## Metabolites identified in roots of Sorghum bicolor accession PI29

Roots of the sorghum accession PI29 were collected from plants that were either inoculated with one of two arbuscular mycorrhizal fungi or left uninoculated, and were profiled by reversed-phase LC-MS/MS. Compounds were named by matching fragment spectra to reference libraries, so the list covers only molecules with good library matches. Arbuscular mycorrhizal fungi colonize roots and exchange mineral nutrients for plant carbon.

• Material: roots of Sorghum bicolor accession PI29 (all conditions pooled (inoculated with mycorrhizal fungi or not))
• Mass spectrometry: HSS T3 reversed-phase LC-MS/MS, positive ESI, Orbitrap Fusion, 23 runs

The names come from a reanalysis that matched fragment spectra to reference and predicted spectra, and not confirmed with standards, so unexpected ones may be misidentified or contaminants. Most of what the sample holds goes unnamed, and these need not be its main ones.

• Guanine	seen in 23 of 23 runs
• Pantothenic acid	seen in 23 of 23 runs
• Tryptophan	seen in 23 of 23 runs
• Tyrosine	seen in 23 of 23 runs
• Isoschaftoside	seen in 22 of 23 runs
• Arginine	seen in 19 of 23 runs
• N6-Succinyladenosine	seen in 18 of 23 runs
• Syringic acid	seen in 17 of 23 runs
• Lumichrome	seen in 13 of 23 runs
• N-Formylkynurenine	seen in 12 of 23 runs
• Sinapic acid	seen in 12 of 23 runs
• Jasmonic acid	seen in 11 of 23 runs
• Deoxymugineic acid	seen in 8 of 23 runs
• Histidine	seen in 7 of 23 runs
• Riboflavin	seen in 5 of 23 runs
• gamma-Glutamylglutamine	seen in 3 of 23 runs
• Glu-Tyr	seen in 3 of 23 runs

Alongside common amino acids and vitamins, the list includes deoxymugineic acid, a phytosiderophore that grasses release to take up iron, and isoschaftoside, a flavone C-glycoside. Jasmonic acid, a defence and symbiosis-related hormone, is also identified. Lumichrome is a breakdown product of riboflavin.